== Polar anionic metabolites in human JHOC5 ovarian cancer cells with inducible FDX2 knockout, grown with doxycycline ==

These are human JHOC5 ovarian clear cell carcinoma cells, engineered so that the only source of FDX2 is a doxycycline-inducible transgene. FDX2 is a mitochondrial ferredoxin required to assemble iron-sulfur clusters. The cells were grown with doxycycline, so FDX2 was present. Anionic metabolites, including sugar phosphates, organic acids and nucleotides, were measured by capillary electrophoresis–mass spectrometry in negative mode and normalised to cell protein.

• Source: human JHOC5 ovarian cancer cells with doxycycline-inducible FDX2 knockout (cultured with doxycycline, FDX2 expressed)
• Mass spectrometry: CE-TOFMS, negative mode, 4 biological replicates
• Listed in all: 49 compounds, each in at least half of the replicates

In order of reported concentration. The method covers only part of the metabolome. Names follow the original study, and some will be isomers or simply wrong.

Lactic acid; ATP; Fructose 1,6-bisphosphate; UDP-N-acetylglucosamine; Malic acid; Dihydroxyacetone phosphate; ADP; UDP-glucose; Glycolic acid; UTP; 3-Phosphoglyceric acid; 5-Oxoproline; Succinic acid; Pantothenic acid; Citric acid.
NAD+; GTP; CTP; Gluconic acid; Phosphoethanolamine; Fumaric acid; 3-Phenylpropionic acid; NADH; GDP; AMP; Nonanoic acid; UDP; 2-Oxoglutaric acid; Ribulose 5-phosphate; UDP-glucuronic acid.
Glucose 6-phosphate; Glucose 1-phosphate; 6-Phosphogluconic acid; Lauric acid; Glycerol 3-phosphate; UMP; Malonic acid: seen in 3 of 4; N-Acetylaspartic acid; CDP; 4-Acetylbutyric acid: seen in 3 of 4; 2-Phosphoglyceric acid: seen in 2 of 4; Azelaic acid; Decanoic acid; Ribose 5-phosphate: seen in 2 of 4; 2-Hydroxyglutaric acid.
GMP: seen in 2 of 4; Acetyl-CoA: seen in 2 of 4; cis-Aconitic acid: seen in 2 of 4; Sebacic acid: seen in 2 of 4.

Lactate tops the list, in line with the high glycolytic flux of cancer cells in high-glucose medium. ATP, fructose 1,6-bisphosphate and the nucleotide sugars UDP-N-acetylglucosamine and UDP-glucose follow. Some low-abundance medium-chain fatty acids and aromatic acids may partly come from serum or the environment rather than cell metabolism.